Interferon-related developmental regulator 1 (IFRD1) in Homo sapiens

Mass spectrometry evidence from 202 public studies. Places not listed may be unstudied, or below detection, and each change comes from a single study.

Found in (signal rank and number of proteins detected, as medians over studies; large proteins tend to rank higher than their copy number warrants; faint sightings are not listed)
* iPSC-derived dopaminergic neurons | rank 1900 of 8800 (1 study)
* EBC-1 cells | rank 1900 of 7100 (1 study)
* glioma stem cells | rank 2100 of 8500 (2 studies, 1500 to 2600)
* MEG-01 cells | rank 2000 of 7400 (1 study)
* PC-3 and PC-3M cells | rank 1300 of 2600 (1 study)
* HCCLM3 cells | rank 2000 of 5800 (1 study)
* SCC13 cells | rank 1800 of 4400 (1 study)
* HFFF2 cells (Homo sapiens with Human betaherpesvirus 5) | rank 2200 of 6800 (1 study)
* HFFF-TERT fibroblasts (Homo sapiens with Human betaherpesvirus 5) | rank 2500 of 7800 (1 study)
* cancer cell lines | rank 2400 of 6600 (1 study)
* SW480 cells | rank 2600 of 7400 (6 studies, 1500 to 4000)
* prostate tumor orthograft (Homo sapiens with Mus musculus) | rank 1800 of 3100 (1 study)
* fibroblasts (Homo sapiens with human cytomegalovirus) | rank 2800 of 6600 (1 study)
* colorectal cancer organoids | rank 2800 of 6200 (1 study)
* NCI-H660 cells | rank 3500 of 9500 (1 study)
* Ramos cells | rank 3000 of 6600 (1 study)
* HK-2 cells (Homo sapiens with Severe acute respiratory syndrome coronavirus 2) | rank 2400 of 4300 (1 study)
* SUM159PT cells | rank 3000 of 6400 (1 study)
* H4 neuroglioma cells | rank 2200 of 3500 (1 study)
* SiHa cells (Homo sapiens with Human papillomavirus type 16) | rank 2500 of 3900 (1 study)
* OE33 cells | rank 3000 of 5500 (1 study)
* MKL-1 cells (Homo sapiens with Merkel cell polyomavirus) | rank 2500 of 3900 (1 study)
* SK-MEL-239 cells | rank 2800 of 4700 (1 study)
* SW620 cells | rank 3500 of 7300 (2 studies, 3200 to 3800)
* WaGa cells (Homo sapiens with Merkel cell polyomavirus) | rank 2600 of 4000 (1 study)
* mesangial cells | rank 3500 of 6800 (1 study)
* MFM223 and MDA-MB-231 cells | rank 3500 of 6900 (1 study)
* AC16 cells (Homo sapiens with Severe acute respiratory syndrome coronavirus 2) | rank 2800 of 4400 (1 study)
* cancer-associated fibroblasts | rank 3500 of 6400 (1 study)
* exocrine pancreas | rank 3600 of 6700 (1 study)
* T-REx-293 cells | rank 4300 of 8900 (1 study)
* MD55A3 cells | rank 4000 of 7700 (1 study)
* MIA PaCa-2 cells | rank 3800 of 6800 (3 studies, 2700 to 5300)
* 22Rv1 cells | rank 3300 of 5100 (2 studies, 3000 to 3600)
* IMR-90 cells | rank 4200 of 8100 (1 study)
* embryonic stem cells | rank 4400 of 8900 (1 study)
* Hs 578T cells | rank 3600 of 5800 (1 study)
* HEK293T cells | rank 4200 of 7700 (10 studies, middle half 4000 to 4700)
* A-498 cells | rank 4200 of 7400 (1 study)
* foreskin fibroblasts | rank 4600 of 8800 (1 study)
* T24 cells | rank 3700 of 5700 (1 study)
* KM12 cells | rank 4000 of 6700 (1 study)
* trophectoderm-like cells | rank 4600 of 8600 (1 study)
* HCT116 cells | rank 4800 of 9000 (3 studies, 4600 to 5700)
* 1321N1 cells | rank 5300 of 11000 (1 study)
* MDA-MB-468 cells | rank 4800 of 8800 (2 studies, 4600 to 5000)
* BLM cells | rank 4500 of 7700 (1 study)
* U2OS cells | rank 4100 of 6300 (2 studies, 3300 to 4800)
* HEK293 cells | rank 4500 of 7700 (11 studies, middle half 3100 to 5500)
* D283 Med cells | rank 5100 of 9600 (1 study)
* LM2 cells | rank 4500 of 7400 (1 study)
* HFFF-TERT fibroblasts (Homo sapiens with human cytomegalovirus) | rank 4000 of 5800 (1 study)
* Huh7 cells | rank 4700 of 8200 (3 studies, 3900 to 5400)
* MCF7 cells | rank 4200 of 6400 (3 studies, 420 to 5200)
* HepG2 cells | rank 4800 of 8200 (5 studies, 3800 to 5000)
* SNU-423 cells | rank 4300 of 6600 (1 study)
* K562 cells | rank 4500 of 7300 (8 studies, middle half 3600 to 4900)
* differentiated neural progenitor cells | rank 4100 of 5900 (1 study)
* NCI-H1975 cells | rank 4800 of 7900 (1 study)
* LNCaP cells | rank 4300 of 6300 (1 study)
* LS180 cells | rank 5600 of 11000 (1 study)
* PC-3 cells | rank 5100 of 9000 (1 study)
* fibroblasts | rank 4800 of 7600 (1 study)
* PANC-1 cells | rank 4600 of 7100 (2 studies, 4000 to 5200)
* prostate cancer cells | rank 5400 of 9600 (1 study)
* Hep3B2.1-7 cells | rank 4500 of 6600 (1 study)
* HaCaT cells | rank 4600 of 7100 (2 studies, 4000 to 5300)
* H1299 cells | rank 4800 of 7500 (2 studies, 4500 to 5100)
* MDA-MB-231 cells | rank 4900 of 7700 (5 studies, 2700 to 6300)
* OECM-1 cells | rank 4500 of 6700 (1 study)
* LPS141 cells | rank 5100 of 8200 (1 study)
* HFFF2 cells | rank 4600 of 6700 (1 study)
* lung | rank 5300 of 8800 (1 study)
* induced pluripotent stem cells | rank 5200 of 8500 (2 studies, 3700 to 6600)
* liver metastasis | rank 4700 of 7000 (1 study)
* Ishikawa cells | rank 4700 of 6800 (1 study)
* glioblastoma cells | rank 5300 of 8700 (2 studies, 5000 to 5600)
* MEL202 R625G-DEG cells | rank 5100 of 7900 (1 study)
* A549 cells | rank 5000 of 7500 (3 studies, 4600 to 5300)
* SK-MEL-28 cells | rank 6000 of 11000 (1 study)
* OCI-Ly1 cells | rank 5200 of 7900 (1 study)
* induced neurons | rank 5100 of 7600 (1 study)
* iPSC-derived astrocytes (Homo sapiens with JC polyomavirus) | rank 5100 of 7600 (1 study)
* SK-MEL-2 cells | rank 5400 of 8000 (1 study)
* HEK293 Flp-In cells | rank 5500 of 8400 (1 study)
* lymphoma cell lines | rank 5800 of 9100 (1 study)
* SNU-C5 cells (Homo sapiens with Escherichia coli) | rank 5800 of 9100 (1 study)
* SNU-C5 cells | rank 5400 of 8000 (1 study)
* SH-SY5Y cells | rank 6000 of 9500 (2 studies, 5500 to 6400)
* SEM cells | rank 5500 of 8100 (1 study)
* A375 cells | rank 5600 of 8100 (3 studies, 4600 to 6100)
* SW1463 cells | rank 5700 of 8600 (1 study)
* SU.86.86 cells | rank 5500 of 7900 (1 study)
* NALM-6 cells | rank 5600 of 8100 (1 study)
* kidney tubular epithelial cells | rank 6100 of 9200 (1 study)
* embryoid bodies | rank 6600 of 9500 (1 study)

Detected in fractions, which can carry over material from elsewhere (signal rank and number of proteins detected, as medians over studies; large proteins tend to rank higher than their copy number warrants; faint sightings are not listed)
* virions (Zaire ebolavirus with Homo sapiens) | rank 950 of 3300 (1 study)

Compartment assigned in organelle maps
* cytosol | NCI-H2009 cells, HEK293 cells
* nucleosol | HCC827 cells, NCI-H322 cells

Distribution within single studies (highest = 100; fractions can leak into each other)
* HCC1569 cells 100, BT-549 cells 96, HCC70 cells 91, HCC1954 cells 82, down to MCF7 cells 42
* CAL-51 cells 100, BT-20 cells 77, MDA-MB-157 cells 73, SUM149PT cells 63, down to T47D cells 36
* SUM185PE cells 100, BT-549 cells 33, HCC2157 cells 29, HCC1599 cells 26, down to MDA-MB-453 cells 13
* embryoid bodies 100, embryonic stem cells 33, foreskin fibroblasts 32
* MN-60 cells 100, TANOUE cells 86, HPB-ALL cells 52, LC4-1 cells 44, down to CCRF-HSB-2 cells 14
* Hep3B cells 100, HuH-1 cells 83, HuH-6 cells 73, PH5CH hepatocytes 67, down to SNU-182 cells 6
* Hep3B cells 100, HuH-1 cells 84, Huh-6 cells 73, PH5CH cells 67, down to SNU-182 cells 6

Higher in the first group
* PeS-9 (4 µM, 48 h) vs DMSO vehicle, in human 22Rv1 prostate cancer cells: quantified only in PeS-9 48 h (n=3)
* 22Rv1 prostate cancer cells vs benign RWPE-1 cells, both in MEM, in human 22Rv1 prostate cancer cells vs human RWPE-1 benign prostate epithelial cells: 1.8-fold (n=3)
* vemurafenib (24 h) vs untreated, in human A375 melanoma cells: 2.3-fold (n=3)
* LPS (24 h) vs untreated, in differentiated polarized monolayers of human ARPE-19 cells: 2.4-fold (n=3)
* osteogenic induction for 14 days vs growth medium (day 0), mock control cells, in human ASC/TERT1 adipose-derived mesenchymal stem cells carrying an empty vector: 2.3-fold (n=3)
* osteogenic induction for 14 days vs growth medium (day 0), control shRNA cells, in human ASC/TERT1 adipose-derived mesenchymal stem cells carrying a control shRNA vector: 1.6-fold (n=3)
* RS-35d (20 µM, 24 h) vs DMSO vehicle, in human BxPC-3 pancreatic ductal adenocarcinoma cells: quantified only in RS-35d (n=3)
* ancestral SARS-CoV-2 (3 days) vs UV-inactivated ancestral virus, in human Calu-3 lung adenocarcinoma cells: 1.4-fold (n=3)
* ancestral SARS-CoV-2 (3 days) vs not infected, in human Calu-3 lung adenocarcinoma cells: 1.7-fold (n=3)
* alpha variant SARS-CoV-2 (3 days) vs not infected, in human Calu-3 lung adenocarcinoma cells: 1.8-fold (n=3)
* ancestral SARS-CoV-2 (7 days) vs UV-inactivated ancestral virus, in human Calu-3 lung adenocarcinoma cells: 1.8-fold (n=3); this study has 2 more such comparisons
* interferon gamma (600 ng/ml, 48 h) vs DMSO vehicle control, in colorectal cancer patient-derived organoid cells expanded in culture: 5.5-fold (n=3)
* covalent PIN1 inhibitor CL41 vs DMSO, in cultured human cells: 3.1-fold (n=2)
* covalent PIN1 inhibitor CL71 vs DMSO, in cultured human cells: 1.5-fold (n=2)
* covalent PIN1 inhibitor CL74 vs DMSO, in cultured human cells: 1.6-fold (n=2)
* FBL knockdown vs scrambled control, 48 h, in cultured human cells: 1.3-fold (n=3)
* FBL knockdown vs scrambled control, 96 h, in cultured human cells: 1.6-fold (n=3)
* cysteine vs untreated, in human cultured cells: 8.3-fold (n=3)
* GC7 vs untreated, in human DU145 prostate cancer cells: 1.7-fold (n=3)
* embryoid body differentiation vs undifferentiated stem cells, in embryoid bodies differentiated from human HS980 embryonic stem cells vs human HS980 embryonic stem cells: 3-fold (n=3)
* non-peripartum cardiomyopathy vs healthy donors, in left ventricular myocardium of adult women: 1.6-fold (n=4)
* MRPS27 knockout vs wild type, in human HEK293 cells: 1.7-fold (n=4)
* MG132 vs untreated, in wild type, in cytosolic fraction of human HEK293 cells: 3-fold (n=3)
* MG132 vs untreated, in Tim8b knockout, in cytosolic fraction of human HEK293 cells: 3.6-fold (n=3)
* MFN2 knockout vs wild type, in human HEK293 cells: 2.2-fold (n=5)
* ATP5F1B knockout vs wild type, in human HEK293 cells: 1.6-fold (n=3)
* SDHA knockout vs control, in human HEK293 cells: 2-fold (n=3)
* hypoxia (1% O2, 1 week) vs normoxia (21% O2), in human HEK293 wild-type cells: 2.6-fold (n=3)
* doxycycline-induced wild-type AFG3L2 vs uninduced (DMSO), in human HEK cells with inducible His-tagged AFG3L2: 1.6-fold (n=5)
* doxycycline-induced AFG3L2 E408Q vs uninduced (DMSO), in human HEK cells with inducible His-tagged AFG3L2: 3.2-fold (n=5)
* doxycycline-induced wild-type SPG7 vs uninduced (DMSO), in human HEK cells with inducible His-tagged SPG7: 2.2-fold (n=5)
* doxycycline-induced SPG7 E409Q vs uninduced (DMSO), in human HEK cells with inducible His-tagged SPG7: 7.7-fold (n=5)
* MG132 (20 µM, 4 h) vs untreated, in human HEK293 Flp-In T-REx cells expressing PSMA4-miniTurbo: 2.6-fold (n=4)
* MG132 vs DMSO in complete medium, in human HEK293T cells: 2.7-fold (n=4)
* MG132 vs DMSO in cysteine-free medium, in human HEK293T cells: 2.9-fold (n=4)
* MLN4924 vs DMSO in cysteine-free medium, in human HEK293T cells: 1.5-fold (n=4)
* cysteine-free vs cysteine-containing medium, LRRC58 siRNA, in human HEK293T cells: 3-fold (n=3)
* diclofenac plus interleukin-6 vs interleukin-6 alone, in human HepG2 hepatoma cells: 3.6-fold (n=3)
* acetaminophen vs DMSO vehicle, in human HepG2 hepatoma cells: 1.5-fold (n=3)
* diclofenac vs DMSO vehicle, in human HepG2 hepatoma cells: 3.5-fold (n=3)
* MG132 (from 2 h after infection) vs no MG132, in vaccinia virus infection at 12 h, in human HFFF-TERT fibroblasts: 1.5-fold (n=3)
* PLD3 knockout vs wild type, in human HMC3 microglia cells: 1.7-fold (n=3)
* elesclomol with CuCl2 vs vehicle (DMSO), in human HT-1080 fibrosarcoma cells: 1.5-fold (n=3)
* BSO vs untreated, in PSTK knockout cells, in human HT-1080 cells: 2.7-fold (n=5)
* 10 mM FAC vs untreated, in human Huh7 hepatoma cells: 1.5-fold (n=4)
* 10 mM FAC with copper vs untreated, in human Huh7 hepatoma cells: 1.8-fold (n=4)
* 8 uM Bortezomib (4 h) vs untreated, senescent cells, in human IMR90 lung fibroblasts: 1.6-fold (n=4)
* day 7 of neuronal induction vs undifferentiated iPSCs, in human iPSC-derived cells carrying doxycycline-inducible NGN2, cultured feeder-free: 3.6-fold (n=3)
* day 14 of neuronal induction vs undifferentiated iPSCs, in human iPSC-derived cells carrying doxycycline-inducible NGN2, cultured feeder-free: 4.2-fold (n=3)
* day 4 of differentiation vs day 0 iPSCs, in human Ff-I01 iPSCs differentiated into hepatocyte-like cells in 2D culture: 3.5-fold (n=2)
* pitavastatin (24 h) vs DMSO, in BRAF-inhibitor resistant cells, in human K029A melanoma cells: 1.7-fold (n=3)
* CDS2 knockout vs control sgRNA, in human K562 leukemia cells: 2-fold (n=4)
* LNCaP prostate cancer cells vs benign RWPE-1 cells, both in MEM, in human LNCaP prostate cancer cells vs human RWPE-1 benign prostate epithelial cells: 2.7-fold (n=3)
* compound T (48 h) vs DMSO, in human LNCaP cells: 40-fold (n=3)
* large cell carcinoma vs adenocarcinoma, in early-stage non-small cell lung cancer tumours: 1.5-fold (n=22)
* TGF-β1 vs untreated, in human LX-2 hepatic stellate cell line lysates: 1.9-fold (n=6)
* stimulation (anti-CD3/CD28, IL-12, IL-18, 18 h) vs IL-2 only, in IL-2 expanded human MAIT cells isolated from blood and cultured: 4.3-fold (n=4)
* FGF2 (24 h) vs control, in human MCF-7 breast cancer cells: 4.7-fold (n=3)
* FGF4 (24 h) vs control, in human MCF-7 breast cancer cells: 5-fold (n=3)
* tamoxifen-resistant (TAMR) vs parental, both serum-starved and unstimulated, in human MCF7 breast cancer cells: 2.5-fold (n=3)
* IFNγ (250 U/ml, 48 h) vs untreated, in human MD55A3 melanoma cells: 7-fold (n=2)
* TA shRNA knockdown vs wild type (10 days), in human MKL-1 Merkel cell carcinoma cells: 1.6-fold (n=3)
* E14 (1 µM, 18 h) vs DMSO, in human MM.1S multiple myeloma cells: 4.3-fold (n=4)
* CDS2 knockout vs control sgRNA, in human NCI-H2030 lung cancer cells: 3.1-fold (n=4)
* compound T (48 h) vs DMSO, in human NCI-H660 cells: 1.6-fold (n=3)
* doxycycline-induced CDS2 knockout vs DMSO vehicle, in human OMM2.5 uveal melanoma cells expressing Cas9 with a doxycycline-inducible CDS2 sgRNA: 2.1-fold (n=3)
* 3 nM carfilzomib (16 h) vs DMSO, in human OPM2 multiple myeloma cells: 1.6-fold (n=3)
* day 59 duct-like organoids vs day 13 pancreatic progenitors, in pancreatic cells differentiated in vitro from human embryonic stem cell line HUES8: 1.8-fold (n=3)
* 500 nM brequinar (7 days) vs DMSO, in human PaTu-8902 pancreatic cancer cells: 1.7-fold (n=3)
* 5 uM brequinar (7 days) vs DMSO, in human PaTu-8902 pancreatic cancer cells: 3.1-fold (n=3)
* long-term zinc treatment vs untreated, in human PC-3 prostate cancer cells: 4-fold (n=3)
* PC3 prostate cancer cells vs benign RWPE-1 cells, both in MEM, in human PC3 prostate cancer cells vs human RWPE-1 benign prostate epithelial cells: 1.6-fold (n=3)
* compound T (48 h) vs DMSO, in human PC3 cells: 2.4-fold (n=3)
* β-boswellic acid (50 µM, 48 h) vs untreated, in human PC-3 prostate cancer cells: 4.1-fold (n=3)
* KSFM vs MEM culture medium in RWPE-1 cells, in human RWPE-1 benign prostate epithelial cells: 7.3-fold (n=3)
* CTCF degradation by IAA (12 h) vs untreated, in human SEM B-cell acute lymphoblastic leukemia cells carrying an auxin-inducible degron on CTCF: 1.7-fold (n=3)
* CTCF degradation by IAA (24 h) vs untreated, in human SEM B-cell acute lymphoblastic leukemia cells carrying an auxin-inducible degron on CTCF: 1.9-fold (n=3)
* CTCF degradation by IAA (48 h) vs untreated, in human SEM B-cell acute lymphoblastic leukemia cells carrying an auxin-inducible degron on CTCF: 1.7-fold (n=3)
* 10 µM TBBPA vs DMSO (8 days), in in vitro differentiated human SGBS adipocytes: 24-fold (n=4)
* 10 µM TCBPA vs DMSO (8 days), in in vitro differentiated human SGBS adipocytes: 8.4-fold (n=4)
* BCH-HSP-C01 vs DMSO vehicle, in AP4B1 knockout cells, in retinoic acid-differentiated human SH-SY5Y neuroblastoma cells: 3.1-fold (n=6)
* differentiation for 10 days vs undifferentiated, wild type, in human SH-SY5Y neuroblastoma cells: 2.6-fold (n=3)
* 10-fold excess cysteine vs complete medium (24 h), in human SKBR3 cells: 5.6-fold (n=3)
* CDS2 knockout vs control sgRNA, in human SK-MEL-2 melanoma cells: 1.7-fold (n=4)
* MVA infection (12 h) vs mock-infected (12 h), in PMA-differentiated human THP-1 macrophages: 1.3-fold (n=2)
* MVA infection with cytosine arabinoside (12 h) vs mock-infected (12 h), in PMA-differentiated human THP-1 macrophages: 1.3-fold (n=2)
* temozolomide for 21 days vs untreated, in human U251 glioblastoma cells under continuous temozolomide treatment: 2.2-fold (n=5)
* EL133 vs DMSO, in human U2OS cells: 2.7-fold (n=4)
* Bardoxolone vs DMSO, in human U2OS cells: 2.3-fold (n=4)
* 100 mM ethanol for 48 h vs untreated, in human VL-17A cells (HepG2 derivative overexpressing alcohol dehydrogenase and CYP2E1): 2.4-fold (n=5)

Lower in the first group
* gefitinib (48 h) vs untreated, both with control siRNA, in human A431 epidermoid carcinoma cells: 1.6-fold (n=3)
* gefitinib (48 h) vs untreated, both with BCL6 siRNA, in human A431 epidermoid carcinoma cells: 1.3-fold (n=3)
* EBV infection (2 days) vs uninfected, in primary B cells isolated from human peripheral blood and cultured: 2.2-fold (n=3)
* EBV infection (4 days) vs uninfected, in primary B cells isolated from human peripheral blood and cultured: 3.1-fold (n=3)
* EBV infection (7 days) vs uninfected, in primary B cells isolated from human peripheral blood and cultured: 3.8-fold (n=3)
* EBV infection (14 days) vs uninfected, in primary B cells isolated from human peripheral blood and cultured: 4.2-fold (n=3)
* EBV infection (28 days) vs uninfected, in primary B cells isolated from human peripheral blood and cultured: 3.1-fold (n=3)
* LIN28B siRNA vs non-targeting control siRNA, in human Daoy medulloblastoma cells: 1.7-fold (n=3)
* rosiglitazone vs solvent control, in adipocytes differentiated in culture from stromal vascular fraction cells of human subcutaneous adipose tissue: 2-fold (n=7)
* CB039 (24 h) vs DMSO, in human HCT-116 colon cancer cells: 4.3-fold (n=4)
* CB093 (24 h) vs DMSO, in human HCT-116 colon cancer cells: 2.9-fold (n=4)
* indisulam (24 h) vs DMSO, in human HCT116 cells: 4.5-fold (n=6)
* cycloheximide (100 µg/ml, 24 h) vs DMSO, in human HEK293 cells: 1.4-fold (n=3)
* CC-885 (1 µM, 24 h) vs DMSO, in human HEK293 cells: 1.5-fold (n=3)
* AOX expression in COX6B1 knockout vs COX6B1 knockout, in human HEK293 cells: 1.7-fold (n=3)
* chronic heat stress 39 °C for 4 days vs 37 °C, wild type, in human HEK293T cells: 2.6-fold (n=3)
* chronic heat stress 39 °C for 4 days vs 37 °C, Hsp90α knockout, in human HEK293T cells: 1.5-fold (n=3)
* replicative senescent vs proliferative, in NP-40-insoluble fraction of human IMR90 lung fibroblasts: 1.8-fold (n=4)
* replicative senescent vs proliferative, both ATP-supplemented, in NP-40-insoluble fraction of human IMR90 lung fibroblasts: 1.6-fold (n=4)
* DMAG-17 (3 days) vs untreated, in proliferative early-passage human IMR90 lung fibroblasts: 1.9-fold (n=3)
* replicative senescence vs proliferative cells, in human IMR90 lung fibroblasts: 1.8-fold (n=4)
* day 2 vs day 0 of neuronal differentiation, in H9 human embryonic stem cells differentiating into induced neurons by NGN2 induction: 1.6-fold (n=2)
* day 4 vs day 0 of neuronal differentiation, in H9 human embryonic stem cells differentiating into induced neurons by NGN2 induction: 1.8-fold (n=2)
* day 6 vs day 0 of neuronal differentiation, in H9 human embryonic stem cells differentiating into induced neurons by NGN2 induction: 1.4-fold (n=2)
* day 8 vs day 0 of neuronal differentiation, in H9 human embryonic stem cells differentiating into induced neurons by NGN2 induction: 1.5-fold (n=2)
* day 10 vs day 0 of neuronal differentiation, in H9 human embryonic stem cells differentiating into induced neurons by NGN2 induction: 1.4-fold (n=2)
* day 60 vs day 5 of maturation, wild type, in human iPSC-derived cardiomyocytes: quantified only in WT day 5 (n=3)
* day 21 of neuronal differentiation vs undifferentiated iPSCs, in human KOLF2.1J iPSCs differentiated into neurons in culture: 1.9-fold (n=5)
* day 1 vs day 0 of doxycycline-induced NGN3 differentiation, in human NGN3-inducible iPSC-derived neurons (NGN3m line) differentiated in culture: quantified only in Day 0 (n=3)
* day 3 vs day 0 of doxycycline-induced NGN3 differentiation, in human NGN3-inducible iPSC-derived neurons (NGN3m line) differentiated in culture: quantified only in Day 0 (n=3)
* HSV-1 (MOI 0.1, 5 days) vs mock infection, in human iPSC-derived (KOLF2.1J) neurons differentiated for 21 days: 2.6-fold (n=3)
* HSV-1 (MOI 1, 5 days) vs mock infection, in human iPSC-derived (KOLF2.1J) neurons differentiated for 21 days: 2.4-fold (n=3)
* chronic BRAF-inhibitor resistant vs parental, both DMSO-treated, in human K029A melanoma cells: 2.3-fold (n=3)
* A-83-01 vs no inhibitor, both with TGFb, in human LX2 hepatic stellate cells: 2.3-fold (n=3)
* long-term estrogen-deprived (LTED) cells in their own estrogen-free medium vs parental cells in normal medium, in human MCF7 breast cancer cells: 1.5-fold (n=3)
* CD44 siRNA knockdown vs control, in human MDA-MB-231 breast cancer cells: 1.9-fold (n=3)
* palbociclib (7 days) vs DMSO, in serum-containing medium, in human MDA-MB-231 breast cancer cells: 4.7-fold (n=2)
* palbociclib (7 days) vs DMSO, serum-free medium for the last 24 h, in human MDA-MB-231 breast cancer cells: 2-fold (n=3)
* EZH2 inhibitor vs DMSO, in human OCI-Ly18 diffuse large B cell lymphoma cells: 2.3-fold (n=4)
* DOT1L inhibitor plus EZH2 inhibitor vs DMSO, in human OCI-Ly18 diffuse large B cell lymphoma cells: 2.1-fold (n=4)
* PRLX-93936 (500 nM, 10 h) vs DMSO, in human PANC-1 pancreatic cancer cells: 1.5-fold (n=3)
* RMC-7977 (24 h) vs DMSO, in human PANC-1 pancreatic cancer cells: 2.2-fold (n=3)
* RMC-7977 (168 h) vs DMSO, in human PANC-1 pancreatic cancer cells: 2.9-fold (n=3)
* 500 nM brequinar (24 h) vs DMSO, in human PaTu-8988T pancreatic cancer cells: 1.5-fold (n=3)
* 5 uM brequinar (24 h) vs DMSO, in human PaTu-8988T pancreatic cancer cells: 2.5-fold (n=3)
* doxycycline-induced EWSR1-FLI1 knockdown vs untreated, in human RD-ES Ewing sarcoma cells with doxycycline-inducible EWSR1-FLI1 shRNA: 1.5-fold (n=3)
* chemotherapy vs DMSO, in human SW620 colorectal adenocarcinoma cells expressing HLA-A*03:01: 1.7-fold (n=3)
* 2% DMSO vs N2B27 medium without DMSO, in human naive pluripotent stem cells differentiated in 2D culture toward trophectoderm: 2.9-fold
* prostratin vs untreated, in human U937 promonocytic cells: 1.7-fold (n=3)
* TBXT-inhibiting DARPin D4 vs control DARPin E3_5, both with non-targeting sgRNA, in human UM-Chor1 chordoma cells expressing Cas9: 2.5-fold (n=3)
* TBXT-inhibiting DARPin D4 vs control DARPin E3_5, both with IGFBP3 knockout, in human UM-Chor1 chordoma cells expressing Cas9: 1.6-fold (n=3)
* 1 nM R1881 for 14 h vs DMSO, in human VCaP prostate cancer cells after 2 days in hormone-deprived medium: 1.5-fold (n=3)
* 1 nM R1881 for 28 h vs DMSO, in human VCaP prostate cancer cells after 2 days in hormone-deprived medium: 2-fold (n=3)

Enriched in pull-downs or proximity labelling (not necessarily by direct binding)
* SpCas9-Flag pull-down vs negative control pull-down, in anti-FLAG pull-downs from human DU145 cells: quantified only in SpCas9-Flag (n=3)
* wild-type FUBI-eS30-StHA pull-down vs HASt-GFP pull-down, in StrepTactin pull-downs from human HEK293 Flp-In T-REx cells: quantified only in FUBI-eS30 WT (n=3)
* G73,74A FUBI-eS30-StHA pull-down vs HASt-GFP pull-down, in StrepTactin pull-downs from human HEK293 Flp-In T-REx cells: quantified only in G73,74A mutant (n=3)
* G74V FUBI-eS30-StHA pull-down vs HASt-GFP pull-down, in StrepTactin pull-downs from human HEK293 Flp-In T-REx cells: quantified only in G74V mutant (n=3)
* P44L HA-N-MYC pull-down vs control pull-down, in anti-HA pull-downs from human HEK293 cells: 2.7-fold (n=2)
* APEX2-ULK1 vs APEX2 alone, both with non-targeting siRNA, in APEX2 proximity-labelling streptavidin pull-downs from human HEK293 Flp-In T-REx cells: 6.5-fold (n=3)
* APEX2-ULK1 vs APEX2 alone, both with FIP200 siRNA, in APEX2 proximity-labelling streptavidin pull-downs from human HEK293 Flp-In T-REx cells: 2.6-fold (n=3)
* AFG3L2 E408Q-His pull-down vs cells without His-tagged bait, in anti-His pull-downs from human HEK293T Flp-In T-REx cells after DSP cross-linking and digitonin lysis: 3.2-fold (n=4)
* N3pSof probe (200 µM) vs DMSO, in probe-labelled protein enrichments from human HEK293T cells: 2.2-fold (n=4)
* proN6pA probe (100 µM) vs DMSO, in probe-labelled protein enrichments from human HEK293T cells: 3.4-fold (n=4)
* TurboID-CSN5 with biotin vs without biotin, in streptavidin pull-downs from human RPMI8226 cells expressing TurboID-CSN5: quantified only in biotin (n=3)
* APEX2-ULK1 wild type vs APEX2 alone, both tethered to mitochondria, in APEX2 proximity-labelling streptavidin pull-downs from human U2OS Flp-In T-REx cells expressing mitochondria-anchored FRB-FIS1: 5.2-fold (n=3)

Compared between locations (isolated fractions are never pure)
* nucleus vs cytosol, resting cells, in Homo sapiens CD4+ T cells: 3.4-fold lower (n=3)
* membrane/organelle fraction vs cytosol, resting cells, in Homo sapiens CD4+ T cells: 2.9-fold lower (n=3)
* HepG2 cells vs PH5CH hepatocytes, in Homo sapiens: 1.6-fold lower (n=3)
* HLE cells vs PH5CH hepatocytes, in Homo sapiens: 4.4-fold lower (n=3)
* HUVECs vs iPSCs, in Homo sapiens: quantified only in iPSC (n=3)
* islets vs exocrine tissue, non-pregnant, in Homo sapiens: 2.5-fold lower (n=6)

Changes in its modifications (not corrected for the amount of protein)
* S15 phosphorylation (O00458): LB-100 (4 µM, 12 h) vs untreated, in human SW-480 colorectal adenocarcinoma cells: 7.6-fold higher (n=4)